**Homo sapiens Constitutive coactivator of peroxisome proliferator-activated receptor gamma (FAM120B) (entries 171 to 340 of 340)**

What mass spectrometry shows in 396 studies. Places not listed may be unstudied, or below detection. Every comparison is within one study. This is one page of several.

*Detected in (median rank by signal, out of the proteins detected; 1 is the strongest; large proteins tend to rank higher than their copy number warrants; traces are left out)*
trophectoderm-like cells | #4300 of 8600 (1 study)
SUM159PT cells | #3700 of 6400 (3 studies, 2700 to 4000)
NCI-H929 cells | #4300 of 8500 (1 study)
hippocampus | #3400 of 5300 (1 study)
lung microvascular endothelial cells | #3200 of 4600 (1 study)
MDA-MB-468 cells | #4300 of 8200 (2 studies, 3200 to 5300)
BE(2)-C cells | #4100 of 7400 (1 study)
SK-N-BE(2) cells (Homo sapiens with Human alphaherpesvirus 3) | #3500 of 5600 (1 study)
liver | #3800 of 6500 (2 studies, 3800 to 3900)
MelJuSo cells | #3900 of 6700 (1 study)
HCT116 cells | #3900 of 6700 (13 studies, middle half 3700 to 4200)
kidney cortex | #3700 of 6200 (1 study)
QBI-293 cells | #4000 of 7000 (1 study)
LP-1 cells | #4300 of 8100 (1 study)
OE33 cells | #3500 of 5500 (1 study)
HT-29 cells | #4200 of 7500 (1 study)
right atrium | #3500 of 5200 (1 study)
heart left ventricle | #4000 of 6800 (2 studies, 3700 to 4200)
exocrine pancreas | #4000 of 6700 (1 study)
A431 cells | #4300 of 8000 (2 studies, 3300 to 5300)
white matter | #4000 of 6900 (1 study)
BJ-5ta cells | #3900 of 6400 (1 study)
iPSC-derived astrocytes (Homo sapiens with JC polyomavirus) | #4200 of 7600 (1 study)
midbrain organoids | #3900 of 6300 (1 study)
H441 cells | #4300 of 7600 (1 study)
NCI-H2030 cells | #4400 of 7900 (1 study)
aortic smooth muscle cells | #3600 of 5300 (1 study)
patient-derived tumoroids | #4000 of 6600 (1 study)
esophagus | #3800 of 6000 (1 study)
telencephalic organoids | #3800 of 5900 (1 study)
bone marrow mesenchymal stem cells | #4200 of 7100 (1 study)
VCaP cells | #4200 of 7100 (1 study)
lung | #4700 of 8800 (1 study)
dermal microvascular endothelial cells | #4000 of 6500 (1 study)
granulosa cells | #3800 of 5700 (1 study)
KM12C cells | #4100 of 6800 (1 study)
iPSC-derived retinal pigment epithelium | #4400 of 7600 (1 study)
Huh7 cells | #4800 of 9000 (4 studies, 4500 to 5400)
cerebral cortex | #4000 of 6200 (2 studies, 3800 to 4100)
induced pluripotent stem cells | #4500 of 7800 (11 studies, middle half 3900 to 4800)
HepG2 cells | #4600 of 8200 (9 studies, middle half 3100 to 5200)
SK-MEL-147 cells | #4600 of 8000 (1 study)
pancreas | #4000 of 6200 (1 study)
U-87 MG cells | #4600 of 7900 (2 studies, 4000 to 5100)
giant cell tumor of bone cells | #4300 of 7000 (1 study)
ovarian tumor | #4200 of 6800 (2 studies, 3600 to 4900)
kidney tubulointerstitium | #4200 of 6800 (1 study)
mobilized peripheral blood CD34+ cells | #4700 of 8300 (1 study)
HAP1 cells | #4600 of 8100 (4 studies, 3400 to 6100)
interventricular septum | #3800 of 5400 (1 study)
fibroblasts | #4500 of 7500 (2 studies, 4000 to 5000)
skin organoid epidermis | #4400 of 7100 (1 study)
SH-SY5Y cells | #4800 of 8400 (9 studies, middle half 4400 to 5000)
SW480 cells | #4600 of 7700 (4 studies, 2500 to 5300)
Ewing sarcoma cells | #4500 of 7300 (1 study)
Caco-2 cells | #4000 of 6000 (2 studies, 3500 to 4500)
THP-1 cells | #4100 of 6100 (6 studies, 3300 to 4200)
lymphoma cell lines | #5000 of 9100 (1 study)
1321N1 cells | #5400 of 11000 (1 study)
LS1034 cells | #4700 of 7900 (1 study)
osteoblasts | #4400 of 7100 (1 study)
cultured cancer cells | #4800 of 8300 (1 study)
iPSC-derived microglia | #4300 of 6700 (2 studies, 4200 to 4500)
embryoid bodies | #4500 of 7200 (1 study)
CD34+ hematopoietic stem/progenitor cells | #4500 of 7000 (1 study)
organotypic epidermis | #4400 of 6700 (1 study)
BLM cells | #4700 of 7700 (1 study)
SK-N-BE(2) cells | #4400 of 6600 (2 studies, 3800 to 4900)
NB1 cells | #4900 of 8300 (2 studies, 4000 to 5900)
MCF10A cells | #4600 of 7400 (3 studies, 3100 to 5200)
A549 cells | #4800 of 8000 (10 studies, middle half 4200 to 5100)
mammary xenograft tumor (Homo sapiens with Mus musculus) | #4900 of 8100 (1 study)
A549-ACE2 cells | #4300 of 6300 (1 study)
EA.hy926 cells | #4800 of 7900 (2 studies, 4500 to 5200)
SW1990 cells | #4600 of 7000 (1 study)
enteroids | #4300 of 6300 (1 study)
NCI-H1975 cells | #4900 of 7900 (1 study)
HMy2.C1R cells | #4800 of 7700 (1 study)
SW1463 cells | #5100 of 8600 (1 study)
KM12SM cells | #4500 of 6700 (1 study)
tumor | #4300 of 6200 (1 study)
PSN1 cells | #5200 of 8900 (1 study)
foreskin fibroblasts | #4700 of 7200 (1 study)
BT-474 cells | #4900 of 7700 (2 studies, 3600 to 6200)
head and neck squamous cell carcinoma tumor | #5400 of 9200 (1 study)
cardiac organoids | #4500 of 6600 (1 study)
neural progenitor cells | #4900 of 7500 (2 studies, 4800 to 5000)
GAMG cells | #4700 of 7000 (2 studies, 4400 to 5000)
Ramos cells | #4600 of 6600 (1 study)
SU.86.86 cells | #5100 of 7900 (1 study)
colon organoids | #5000 of 7500 (1 study)
Mast97 cells | #5500 of 8700 (1 study)
MAST109 cells | #5500 of 8700 (1 study)
leukemic stem/progenitor cells | #5200 of 7800 (1 study)
293T cells | #5300 of 7600 (1 study)
293T cells (Homo sapiens with Severe acute respiratory syndrome coronavirus 2) | #5300 of 7600 (1 study)
KCNR cells | #6000 of 8700 (1 study)
colorectal tumor | #6700 of 10000 (1 study)

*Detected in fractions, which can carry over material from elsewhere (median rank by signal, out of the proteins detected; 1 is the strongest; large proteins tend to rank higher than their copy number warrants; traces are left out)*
brain white matter, myelin | #640 of 4600 (1 study)
angular gyrus, sarkosyl-insoluble fraction | #2200 of 7500 (1 study)

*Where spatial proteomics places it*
nucleus | U2OS cells, Flp-In 293 cells, CFBE41o- cells

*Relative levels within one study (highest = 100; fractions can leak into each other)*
LCC2 cells 100, MCF7 cells 94, SK-BR-3 cells 68, BT-549 cells 65, down to HCC1954 cells 47
HCC1419 cells 100, T47D cells 88, MCF7 cells 85, MDA-MB-157 cells 70, down to BT-20 cells 49
MDA-MB-231 cells 100, MDA-MB-453 cells 76, SUM185PE cells 74, BT-549 cells 72, down to HCC1937 cells 51
TT cells 100, KYSE-270 cells 81, COR-L24 cells 76, SU.86.86 cells 34
MCF7 cells 100, A431 cells 84, SK-MEL-2 cells 77, LPS141 cells 72, down to NCI-H1975 cells 33

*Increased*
human stem cell-derived lung alveolar type II epithelial cells | nsp15 H235A EndoU mutant vs wild-type SARS-CoV-2 (72 h) | quantified only in H235A 72h (n=3)
10-week cortical organoids differentiated from human induced pluripotent stem cells vs human induced pluripotent stem cells (UCLiOO017-A-1 line) | cortical organoids (IDMA medium) vs undifferentiated iPSCs | 2.2× (n=3)
10-week cortical organoids differentiated from human induced pluripotent stem cells vs human induced pluripotent stem cells (UCLiOO017-A-1 line) | cortical organoids (BrainPhys medium) vs undifferentiated iPSCs | 1.9× (n=3)
human neocortex-derived neuroepithelial stem cell cultures | 30 days of differentiation vs undifferentiated stem cells | 3.5× (n=3)
human neocortex-derived neuroepithelial stem cell cultures | 60 days of differentiation vs undifferentiated stem cells | 3.1× (n=3)
human neocortex-derived neuroepithelial stem cell cultures | 90 days of differentiation vs undifferentiated stem cells | 2.9× (n=3)
human neocortex-derived neuroepithelial stem cell cultures | 120 days of differentiation vs undifferentiated stem cells | 2.2× (n=2)
embryoid bodies differentiated from human hi12 iPSCs vs human hi12 induced pluripotent stem cells | embryoid bodies vs iPSCs | 1.3× (n=3)
patient-derived GNS166 glioma stem cells cultured as adherent neural stem cell cultures | 5 µM FRB44 vs untreated | 2× (n=4)
patient-derived GNS166 glioma stem cells cultured as adherent neural stem cell cultures | 5 µM FRB56 vs untreated | 2.3× (n=4)
human HEK293T cells | MG132 vs DMSO in complete medium | 1.8× (n=4)
H9 human embryonic stem cells differentiating into induced neurons by NGN2 induction | day 1 vs day 0 of neuronal differentiation | 1.9× (n=2)
H9 human embryonic stem cells differentiating into induced neurons by NGN2 induction | day 2 vs day 0 of neuronal differentiation | 2× (n=2)
H9 human embryonic stem cells differentiating into induced neurons by NGN2 induction | day 4 vs day 0 of neuronal differentiation | 1.7× (n=2)
H9 human embryonic stem cells differentiating into induced neurons by NGN2 induction | day 6 vs day 0 of neuronal differentiation | 1.6× (n=2); this study has 3 more such comparisons
human iPSC-derived cells carrying doxycycline-inducible NGN2, cultured feeder-free | day 14 of neuronal induction vs undifferentiated iPSCs | 1.6× (n=3)
human induced pluripotent stem cells differentiated into keratinocytes in culture | day 17 of differentiation vs day 0 | 1.9× (n=5)
human NGN3-inducible iPSC-derived neurons (NGN3m line) differentiated in culture | day 3 vs day 0 of doxycycline-induced NGN3 differentiation | 1.7× (n=3)
human K029A melanoma cells | chronic BRAF-inhibitor resistant vs parental, both DMSO-treated | 1.5× (n=3)
human LUHMES cells differentiated towards neurons in culture | day 15 of differentiation vs day 0, wild type | 2.4× (n=3)
human MCF-7 breast cancer cells | FGF2 (24 h) vs control | quantified only in FGF2 24 h (n=3)
human MCF-7 breast cancer cells | FGF4 (24 h) vs control | quantified only in FGF4 24 h (n=3)
human MCF7 breast cancer cells | STARD7 shRNA knockdown vs control shRNA | 1.5× (n=3)
human PaTu-8988T pancreatic cancer cells | 5 uM brequinar (24 h) vs DMSO | 1.4× (n=3)
human PC3 prostate cancer cells vs human RWPE-1 benign prostate epithelial cells | PC3 prostate cancer cells vs benign RWPE-1 cells, both in MEM | 1.6× (n=3)
human ReNcell neural stem cells differentiated into neurons | day 8 vs day 0 of neuronal induction, 2D culture | 1.5× (n=2)
human ReNcell neural stem cells differentiated into neurons | day 18 vs day 0 of neuronal induction, 2D culture | 1.5× (n=2)
human ReNcell neural stem cells differentiated into neurons | day 18 vs day 0 of neuronal induction, 3D culture | 1.5× (n=2)
human RPE1 cells arrested in G1 with palbociclib | palbociclib alone (enlarged) vs palbociclib plus Torin1 for 6 days | 1.4× (n=3)
human pluripotent stem cells differentiating into cerebral organoids | 4 days vs 0 min of differentiation | 1.4× (n=4)
human naive pluripotent stem cells differentiated in 2D culture toward trophectoderm | 2% DMSO vs N2B27 medium without DMSO | 2×
human WaGa Merkel cell carcinoma cells | TA shRNA knockdown vs wild type (10 days) | 1.9× (n=3)

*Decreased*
laser-microdissected epithelial cells from human fallopian tube lesions and high-grade serous carcinoma | invasive carcinoma vs FOXJ1-negative epithelium | 1.9× (n=6)
human HCT-116 colon cancer cells | CB039 (24 h) vs DMSO | 1.8× (n=4)
human HCT-116 colon cancer cells | CB093 (24 h) vs DMSO | 1.6× (n=4)
human HCT116 cells | indisulam (24 h) vs DMSO | 3.1× (n=6)
human HEK293T cells | chronic heat stress 39 °C for 1 day vs 37 °C, Hsp90α knockout | 2.5× (n=3)
human HEK293T cells | chronic heat stress 39 °C for 1 day vs 37 °C, Hsp90β knockout | 1.7× (n=3)
human HEK293T cells | cysteine-free medium vs complete medium (24 h) | 2.9× (n=4)
proliferative early-passage human IMR90 lung fibroblasts | DMAG-17 (3 days) vs untreated | 2.8× (n=3)
human iPSC-derived cortical neurons | HTT antisense oligonucleotide vs non-targeting control antisense oligonucleotide | quantified only in control ASO (n=5)
human Ff-I01 iPSCs differentiated into hepatocyte-like cells in 2D culture | day 7 of differentiation vs day 0 iPSCs | 1.3× (n=3)
human jejunal enteroids derived from adult stem cells | apical-out suspension culture vs Matrigel culture, both in differentiation medium for 6 days | 1.8× (n=4)
lysosomes isolated by Lyso-IP from human K562 CRISPRi cells (total lysosomal extract) | ATP6V1E1 knockdown vs non-targeting control | 1.4× (n=3)
liver tissue from patients with hepatocellular carcinoma | hepatocellular carcinoma tumor vs adjacent non-tumor tissue | 1.6× (n=124)
human LM3 hepatocellular carcinoma cells | MALAT1 knockdown vs negative control | quantified only in control (n=3)
human MDA-MB-231 triple-negative breast cancer cells | TR-57 (150 nM, 48 h) vs DMSO vehicle | 2× (n=11)
human PaTu-8902 pancreatic cancer cells | 500 nM brequinar (7 days) vs DMSO | 1.9× (n=3)
human PaTu-8902 pancreatic cancer cells | 5 uM brequinar (7 days) vs DMSO | 5.9× (n=3)
human U-2 OS osteosarcoma cells | CPSF6 knockdown vs non-silencing control, both at 37 °C | quantified only in control 37 °C (n=4)
human U-2 OS osteosarcoma cells | 32 °C vs 37 °C in non-silencing control cells | quantified only in control 37 °C (n=4)
human U-2 OS osteosarcoma cells | 39 °C vs 37 °C in non-silencing control cells | quantified only in control 37 °C (n=4)

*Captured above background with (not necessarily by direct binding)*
streptavidin bead pull-downs from lysates of differentiated human KM571 muscle cells | LNA phosphorothioate SSO pull-down vs beads alone | quantified only in LNA SSO (n=3)
native mononucleosome chromatin immunoprecipitates from human HEK293T cells | VPS72 antibody IP vs GFP antibody IP | quantified only in VPS72 IP (n=2)
nucleic acid affinity pull-downs from lysates of human THP-1 cells | poly(I:C) vs poly(C) | 4.3× (n=4)

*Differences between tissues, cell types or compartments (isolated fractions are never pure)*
Homo sapiens CD4+ T cells | nucleus vs cytosol, resting cells | 2× lower (n=3)
Homo sapiens | foreskin fibroblasts vs HS980 embryonic stem cells | 1.4× higher (n=3)
Homo sapiens HEK293F cells | nuclear fraction vs cytoplasmic fraction | 1.7× higher (n=4)
human HEK293T cells expressing cleavable epitope-tagged SEC61b | microsomes vs cell lysate | 1.5× lower (n=3)
Homo sapiens | hepatic stellate cells vs hepatocytes | 3.6× higher (n=3)
Homo sapiens | liver sinusoidal endothelial cells vs hepatocytes | 3.3× higher (n=3)
human neural stem cells | nucleus vs whole cell input | 1.7× higher (n=4)
human neural stem cells | nucleus vs cytosol | 1.7× higher (n=4)
Homo sapiens | islets vs exocrine tissue, non-pregnant | 1.7× higher (n=6)